Title: Bos taurus Kynurenine/alpha-aminoadipate aminotransferase, mitochondrial (AADAT)

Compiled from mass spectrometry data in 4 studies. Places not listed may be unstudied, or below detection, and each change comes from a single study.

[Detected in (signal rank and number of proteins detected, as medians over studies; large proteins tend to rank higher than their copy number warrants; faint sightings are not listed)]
* kidney [#950 of 5200 (1 study)]
* submandibular gland [#980 of 3100 (1 study)]
* liver [#500 of 720 (1 study)]

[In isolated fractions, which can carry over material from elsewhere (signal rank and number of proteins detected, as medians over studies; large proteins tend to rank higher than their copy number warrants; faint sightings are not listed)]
* heart, mitochondria [#690 of 3500 (1 study)]